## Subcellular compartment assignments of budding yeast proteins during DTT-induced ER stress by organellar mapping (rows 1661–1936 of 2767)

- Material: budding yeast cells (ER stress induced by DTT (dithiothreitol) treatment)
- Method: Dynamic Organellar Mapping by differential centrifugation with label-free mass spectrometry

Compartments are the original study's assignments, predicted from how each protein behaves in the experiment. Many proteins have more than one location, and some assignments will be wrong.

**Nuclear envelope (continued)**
Nucleoporin NUP116/NSP116 (NUP116) [Q02630]; Nucleoporin NUP120 (NUP120) [P35729]; Nucleoporin NUP133 (NUP133) [P36161]; Nucleoporin NUP145 (NUP145) [P49687]; Nucleoporin NUP157 (NUP157) [P40064]; Nucleoporin NUP159 (NUP159) [P40477]; Nucleoporin NUP170 (NUP170) [P38181]; Nucleoporin NUP188 (NUP188) [P52593]; Nucleoporin NUP192 (NUP192) [P47054]; Nucleoporin NUP2 (NUP2) [P32499]; Nucleoporin NUP42 (NUP42) [P49686]; Nucleoporin NUP49/NSP49 (NUP49) [Q02199].
Nucleoporin NUP53 (NUP53) [Q03790]; Nucleoporin NUP57 (NUP57) [P48837]; Nucleoporin NUP60 (NUP60) [P39705]; Nucleoporin NUP82 (NUP82) [P40368]; Nucleoporin NUP84 (NUP84) [P52891]; Nucleoporin NUP85 (NUP85) [P46673]; Nuclear rim protein 1 (NUR1) [Q12066]; Nucleoporin POM152 (POM152) [P39685]; Nucleoporin POM34 (POM34) [Q12445]; Spindle pole body component 110 (SPC110) [P32380]; Spindle pole component 29 (SPC29) [P33419]; Spindle pole body component SPC42 (SPC42) [P36094].
Inner nuclear membrane protein SRC1 (SRC1) [Q03707]; Ubiquitin-like-specific protease 1 (ULP1) [Q02724]; Probable intramembrane protease YKL100C (YKL100C) [P34248]: UniProt gives membrane and endoplasmic reticulum.

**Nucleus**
mRNA cap guanine-N(7) methyltransferase (ABD1) [P32783]; ARS-binding factor 1 (ABF1) [P14164]; Assembly chaperone of RPL4 (ACL4) [Q03771]; Acetyl-coenzyme A synthetase 2 (ACS2) [P52910]; SAGA complex subunit ADA2 (ADA2) [Q02336]; Protein AIR2 (AIR2) [Q12476]; DNA damage tolerance protein RHC31 (AOS1) [Q06624]; J domain-containing protein APJ1 (APJ1) [P53940]; Apurinic-apyrimidinic endonuclease 1 (APN1) [P22936]; Actin-related protein 5 (ARP5) [P53946]; Actin-related protein 7 (ARP7) [Q12406]; Actin-like protein ARP8 (ARP8) [Q12386]; Actin-like protein ARP9 (ARP9) [Q05123]; Probable metalloprotease ARX1 (ARX1) [Q03862]; Histone chaperone ASF1 (ASF1) [P32447]; Activator of stress genes 1 (ASG1) [P40467]; Myb-like DNA-binding protein BAS1 (BAS1) [P22035]; Protein BCP1 (BCP1) [Q06338]; Bromodomain-containing factor 1 (BDF1) [P35817].
Bromodomain-containing factor 2 (BDF2) [Q07442]; Protein BFR2 (BFR2) [Q06631]; Nuclear fusion protein BIK1 (BIK1) [P11709]: UniProt gives cytoplasm and cytoskeleton; Protein BIM1 (BIM1) [P40013]: UniProt gives cytoplasm and cytoskeleton; Proteasome activator BLM10 (BLM10) [P43583]; Ribosome biogenesis protein BMS1 (BMS1) [Q08965]; 25S rRNA (uridine(2634)-N(3))-methyltransferase (BMT5) [P40493]; E3 ubiquitin-protein ligase BRE1 (BRE1) [Q07457]; Condensin complex subunit 2 (BRN1) [P38170]; Pre-mRNA-splicing factor BRR1 (BRR1) [Q99177]; Pre-mRNA-splicing helicase BRR2 (BRR2) [P32639]; Ribosome biogenesis protein BRX1 (BRX1) [Q08235]; Pre-mRNA-splicing factor CWC26 (BUD13) [P46947]; U3 small nucleolar RNA-associated protein 16 (BUD21) [Q08492]; Bud site selection protein 22 (BUD22) [Q04347]; 18S rRNA (guanine(1575)-N(7))-methyltransferase (BUD23) [P25627]; Chromatin assembly factor 1 subunit B (CAC2) [Q04199]; CCR4-NOT transcriptional complex subunit CAF120 (CAF120) [P53836]; Protein CAF130 (CAF130) [P53280].
Nuclear cap-binding protein subunit 2 (CBC2) [Q08920]; Centromere-binding protein 1 (CBF1) [P17106]; Centromere DNA-binding protein complex CBF3 subunit A (CBF2) [P32504]; H/ACA ribonucleoprotein complex subunit CBF5 (CBF5) [P33322]; Cyclin CCL1 (CCL1) [P37366]; Tyrosine-protein phosphatase CDC14 (CDC14) [Q00684]; Anaphase-promoting complex subunit CDC16 (CDC16) [P09798]; Anaphase-promoting complex subunit CDC23 (CDC23) [P16522]; Anaphase-promoting complex subunit CDC27 (CDC27) [P38042]; Cell division control protein 53 (CDC53) [Q12018]; Cell division control protein 73 (CDC73) [Q06697]; Pre-mRNA-splicing factor CEF1 (CEF1) [Q03654]; mRNA-capping enzyme subunit alpha (CEG1) [Q01159]; Centromere DNA-binding protein complex CBF3 subunit B (CEP3) [P40969]; mRNA-capping enzyme subunit beta (CET1) [O13297]; Protein CFT1 (CFT1) [Q06632]; Cleavage factor two protein 2 (CFT2) [Q12102]; EKC/KEOPS complex subunit CGI121 (CGI121) [Q03705]; Chromo domain-containing protein 1 (CHD1) [P32657].
Proteasome-interacting protein CIC1 (CIC1) [P38779]; Casein kinase II subunit alpha (CKA1) [P15790]; Casein kinase II subunit beta (CKB1) [P43639]; Casein kinase II subunit beta' (CKB2) [P38930]; Cyclin-dependent kinases regulatory subunit (CKS1) [P20486]; Pre-mRNA-splicing factor CLF1 (CLF1) [Q12309]; mRNA cleavage and polyadenylation factor CLP1 (CLP1) [Q08685]; DNA damage-binding protein CMR1 (CMR1) [Q12510]; Protein CMS1 (CMS1) [Q07897]; Exportin-1 (CRM1) [P30822]; Cruciform DNA-recognizing protein 1 (CRP1) [P38845]; Mediator of RNA polymerase II transcription subunit 9 (CSE2) [P33308]; Exosome complex component CSL4 (CSL4) [P53859]; Monopolin complex subunit CSM1 (CSM1) [P25651]; Cop9 signalosome complex subunit 12 (CSN12) [P47130]; ATF/CREB activator 2 (CST6) [P40535]; Chromosome transmission fidelity protein 18 (CTF18) [P49956]; DNA polymerase alpha-binding protein (CTF4) [Q01454]; CTD kinase subunit alpha (CTK1) [Q03957].
CTD kinase subunit beta (CTK2) [P46962]; CTD kinase subunit gamma (CTK3) [P46963]; RNA polymerase-associated protein CTR9 (CTR9) [P89105]; Cold sensitive U2 snRNA suppressor 1 (CUS1) [Q02554]; Pre-mRNA-splicing factor CWC15 (CWC15) [Q03772]; Pre-mRNA-splicing factor CWC2 (CWC2) [Q12046]; Pre-mRNA-splicing factor CWC22 (CWC22) [P53333]; Pre-mRNA-splicing factor CWC25 (CWC25) [P53854]; General transcriptional corepressor CYC8 (CYC8) [P14922]; Transcriptional activator protein DAL81 (DAL81) [P21657]; ATP-dependent RNA helicase DBP10 (DBP10) [Q12389]; ATP-dependent RNA helicase DBP2 (DBP2) [P24783]; ATP-dependent RNA helicase DBP3 (DBP3) [P20447]; ATP-dependent RNA helicase DBP5 (DBP5) [P20449]; ATP-dependent RNA helicase DBP6 (DBP6) [P53734]; ATP-dependent RNA helicase DBP7 (DBP7) [P36120]; ATP-dependent RNA helicase DBP8 (DBP8) [P38719]; ATP-dependent RNA helicase DBP9 (DBP9) [Q06218]; Lariat debranching enzyme (DBR1) [P24309].
Sister chromatid cohesion protein DCC1 (DCC1) [P25559]; Transcriptional regulatory protein DEP1 (DEP1) [P31385]; Probable ATP-dependent RNA helicase DHR2 (DHR2) [P36009]; Down-regulator of invasive growth 1 (DIG1) [Q03063]; Dimethyladenosine transferase (DIM1) [P41819]; U3 small nucleolar RNA-associated protein 12 (DIP2) [Q12220]; Exosome complex exonuclease DIS3 (DIS3) [Q08162]; Peroxiredoxin DOT5 (DOT5) [P40553]; DNA polymerase epsilon subunit B (DPB2) [P24482]; CWF19-like protein DRN1 (DRN1) [P53255]; ATP-dependent RNA helicase DRS1 (DRS1) [P32892]; Transcription elongation factor S-II (DST1) [P07273]; DNA damage response protein kinase DUN1 (DUN1) [P39009]; tRNA-dihydrouridine(16/17) synthase [NAD(P)(+)] (DUS1) [P53759]; tRNA-dihydrouridine(47) synthase [NAD(P)(+)] (DUS3) [Q06053]; Chromatin modification-related protein EAF1 (EAF1) [Q06337]; Chromatin modification-related protein EAF3 (EAF3) [Q12432]; Chromatin modification-related protein EAF5 (EAF5) [P39995]; rRNA-processing protein EBP2 (EBP2) [P36049].
Shuttling pre-60S factor ECM1 (ECM1) [P39715]; Probable ATP-dependent RNA helicase DHR1 (ECM16) [Q04217]; Pre-mRNA-splicing factor SLT11 (ECM2) [P38241]; Proteasome component ECM29 (ECM29) [P38737]; rRNA-processing protein EFG1 (EFG1) [Q3E705]; Ribosomal RNA small subunit methyltransferase NEP1 (EMG1) [Q06287]; Essential nuclear protein 1 (ENP1) [P38333]; Ribosome biogenesis protein ENP2 (ENP2) [P48234]; Enhancer of polycomb-like protein 1 (EPL1) [P43572]; Hydroxymethylglutaryl-CoA synthase (ERG13) [P54839]; Histone acetyltransferase ESA1 (ESA1) [Q08649]; Silent chromatin protein ESC1 (ESC1) [Q03661]; Pre-rRNA-processing protein ESF1 (ESF1) [Q06344]; Pre-rRNA-processing protein ESF2 (ESF2) [P53743]; Peptidyl-prolyl cis-trans isomerase ESS1 (ESS1) [P22696]; Enhancer of translation termination 1 (ETT1) [Q08421]; Protein FAF1 (FAF1) [P40546]; ATP-dependent RNA helicase FAL1 (FAL1) [Q12099]; Adenylate kinase isoenzyme 6 homolog FAP7 (FAP7) [Q12055].
rRNA-processing protein FCF1 (FCF1) [Q05498]; rRNA-processing protein FCF2 (FCF2) [Q12035]; Pre-rRNA-processing protein FHL1 (FHL1) [P39521]; Pre-mRNA polyadenylation factor FIP1 (FIP1) [P45976]; Fork head protein homolog 1 (FKH1) [P40466]; DNA replication fork-blocking protein FOB1 (FOB1) [O13329]; Peptidyl-prolyl cis-trans isomerase (FPR3) [P38911]; FK506-binding protein 4 (FPR4) [Q06205]; ATP-dependent helicase FUN30 (FUN30) [P31380]; Mitogen-activated protein kinase FUS3 (FUS3) [P16892]; GID complex subunit 9 (FYV10) [P40492]; Zinc finger protein FZF1 (FZF1) [P32805]; Mediator of RNA polymerase II transcription subunit 15 (GAL11) [P19659]; H/ACA ribonucleoprotein complex subunit GAR1 (GAR1) [P28007]; Serine/arginine (SR)-type shuttling mRNA binding protein GBP2 (GBP2) [P25555]; tRNA (adenine(58)-N(1))-methyltransferase non-catalytic subunit TRM6 (GCD10) [P41814]; tRNA (adenine(58)-N(1))-methyltransferase catalytic subunit TRM61 (GCD14) [P46959]; Histone acetyltransferase GCN5 (GCN5) [Q03330]; Transcriptional activator/repressor GIS1 (GIS1) [Q03833].
mRNA export factor GLE1 (GLE1) [Q12315]; GTP-binding nuclear protein GSP1/CNR1 (GSP1) [P32835]; Halotolerance protein 9 (HAL9) [Q12180]; ATP-dependent RNA helicase HAS1 (HAS1) [Q03532]; Histone acetyltransferase type B catalytic subunit (HAT1) [Q12341]; Histone acetyltransferase type B subunit 2 (HAT2) [P39984]; ATP-dependent RNA helicase HCA4 (HCA4) [P20448]; Histone deacetylase HDA1 (HDA1) [P53973]; HDA1 complex subunit 2 (HDA2) [Q06629]; HDA1 complex subunit 3 (HDA3) [Q06623]; SAGA complex subunit HFI1 (HFI1) [Q12060]; Histone H4 (HHF1) [P02309]; Histone H1 (HHO1) [P53551]; Histone H3 (HHT1) [P61830]; Protein HIR1 (HIR1) [P32479]; Protein HIR2 (HIR2) [P32480]; Histone transcription regulator 3 (HIR3) [P47171]; Protein HIT1 (HIT1) [P46973]; High mobility group protein 1 (HMO1) [Q03973].
Protein HOS4 (HOS4) [P40480]; Histone promoter control protein 2 (HPC2) [Q01448]; THO complex subunit HPR1 (HPR1) [P17629]; Serine/arginine (SR)-type shuttling mRNA binding protein HRB1 (HRB1) [P38922]; Nuclear polyadenylated RNA-binding protein 4 (HRP1) [Q99383]; Heat shock transcription factor (HSF1) [P10961]; U2 snRNP component HSH155 (HSH155) [P49955]; Protein HSH49 (HSH49) [Q99181]; NAD-dependent protein deacetylase HST1 (HST1) [P53685]; Histone H2A.2 (HTA2) [P04912]; Histone H2B.2 (HTB2) [P02294]; Histone H2A.Z (HTZ1) [Q12692]; E3 ubiquitin-protein ligase HUL5 (HUL5) [P53119]; Ino eighty subunit 1 (IES1) [P43579]; Ino eighty subunit 2 (IES2) [P40154]; Ino eighty subunit 3 (IES3) [Q12345]; Ino eighty subunit 4 (IES4) [Q08561]; Chromatin-remodeling complex subunit IES6 (IES6) [P32617]; U3 small nucleolar ribonucleoprotein protein IMP3 (IMP3) [P32899].
U3 small nucleolar ribonucleoprotein protein IMP4 (IMP4) [P53941]; Protein INO2 (INO2) [P26798]; Chromatin-remodeling ATPase INO80 (INO80) [P53115]; ISWI one complex protein 2 (IOC2) [Q12072]; ISWI one complex protein 3 (IOC3) [P43596]; ISWI one complex protein 4 (IOC4) [Q04213]; Pre-rRNA-processing protein IPI1 (IPI1) [P38803]; Pre-rRNA-processing protein IPI3 (IPI3) [P53877]; Cohesin subunit SCC3 (IRR1) [P40541]; ISWI chromatin-remodeling complex ATPase ISW1 (ISW1) [P38144]; ISWI chromatin-remodeling complex ATPase ISW2 (ISW2) [Q08773]; Imitation switch two complex protein 1 (ITC1) [P53125]; Intrastrand cross-link recognition protein (IXR1) [P33417]; WD repeat-containing protein JIP5 (JIP5) [Q06214]; tRNA N6-adenosine threonylcarbamoyltransferase (KAE1) [P36132]; Importin subunit beta-2 (KAP104) [P38217]; Importin beta-like protein KAP122 (KAP122) [P32767]; Kinesin-like protein KAR3 (KAR3) [P17119]; Kinesin-like protein KIP3 (KIP3) [P53086]: UniProt gives cytoplasm and cytoskeleton.
RNA cytidine acetyltransferase (KRE33) [P53914]; Protein KRI1 (KRI1) [P42846]; KRR1 small subunit processome component (KRR1) [P25586]; Mitogen-activated protein kinase KSS1 (KSS1) [P14681]; Protein LAS1 (LAS1) [P36146]; U3 small nucleolar ribonucleoprotein protein LCP5 (LCP5) [P40079]; Chromatin structure-remodeling complex protein RSC14 (LDB7) [P38210]; U2 small nuclear ribonucleoprotein A' (LEA1) [Q08963]; RNA polymerase-associated protein LEO1 (LEO1) [P38439]; Regulatory protein LEU3 (LEU3) [P08638]; Transcriptional regulatory protein LGE1 (LGE1) [Q02796]; La protein homolog (LHP1) [P33399]; 60S ribosomal subunit assembly/export protein LOC1 (LOC1) [P43586]; Exportin-T (LOS1) [P33418]; Exosome complex protein LRP1 (LRP1) [P38801]; Monopolin complex subunit LRS4 (LRS4) [Q04087]; LSM2-LSM8 complex subunit LSM8 (LSM8) [P47093]; Protein LUC7 (LUC7) [Q07508]; Lysine biosynthesis regulatory protein LYS14 (LYS14) [P40971].
Homocitrate synthase, mitochondrial (LYS21) [Q12122]: UniProt gives mitochondrion; Spindle assembly checkpoint component MAD1 (MAD1) [P40957]; DNA-3-methyladenine glycosylase (MAG1) [P22134]; Protein MAK11 (MAK11) [P20484]; Protein MAK16 (MAK16) [P10962]; Ribosome biogenesis protein MAK21 (MAK21) [Q12176]; ATP-dependent RNA helicase MAK5 (MAK5) [P38112]; Transcription factor MBP1 (MBP1) [P39678]; Sister chromatid cohesion protein 1 (MCD1) [Q12158]; Minichromosome maintenance protein 10 (MCM10) [P32354]; DNA replication licensing factor MCM2 (MCM2) [P29469]; DNA replication licensing factor MCM3 (MCM3) [P24279]; DNA replication licensing factor MCM4 (MCM4) [P30665]; Minichromosome maintenance protein 5 (MCM5) [P29496]; DNA replication licensing factor MCM6 (MCM6) [P53091]; Midasin (MDN1) [Q12019]; Mediator of RNA polymerase II transcription subunit 1 (MED1) [Q12321]; Mediator of RNA polymerase II transcription subunit 11 (MED11) [Q99278]; Mediator of RNA polymerase II transcription subunit 4 (MED4) [Q12343].
Mediator of RNA polymerase II transcription subunit 6 (MED6) [P38782]; Mediator of RNA polymerase II transcription subunit 8 (MED8) [P38304].